== GLYMA_03G172700 (inorganic diphosphatase), Glycine max ==

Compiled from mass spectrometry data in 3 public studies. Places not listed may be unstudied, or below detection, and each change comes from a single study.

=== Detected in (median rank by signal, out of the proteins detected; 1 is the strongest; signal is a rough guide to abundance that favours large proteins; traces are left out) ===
- leaf | #870 of 4500 (2 studies, 650 to 1100)
- root | #3000 of 5500 (1 study)

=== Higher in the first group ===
- low phosphate vs high phosphate, in first trifoliate leaves of soybean (Williams 82) seedlings grown hydroponically: 2.2× (n=3)